**Bos taurus CTPS2 – CTP synthase 2**

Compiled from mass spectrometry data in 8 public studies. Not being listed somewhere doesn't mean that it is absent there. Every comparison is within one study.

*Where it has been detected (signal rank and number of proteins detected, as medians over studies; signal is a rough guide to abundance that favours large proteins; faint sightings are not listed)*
submandibular gland: rank 660 of 3100 (1 study)
kidney: rank 1400 of 5200 (1 study)
arcuate nucleus: rank 1300 of 4300 (1 study)
myoblasts: rank 1700 of 4800 (1 study)
anterior pituitary: rank 1500 of 3800 (1 study)
granulosa cells: rank 2400 of 4100 (1 study)
testis: rank 3000 of 4400 (1 study)

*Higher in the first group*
heat inactivation after EV depletion vs heat inactivation before EV depletion — small extracellular vesicles isolated by ultracentrifugation from foetal bovine serum — 1.6x (n=3)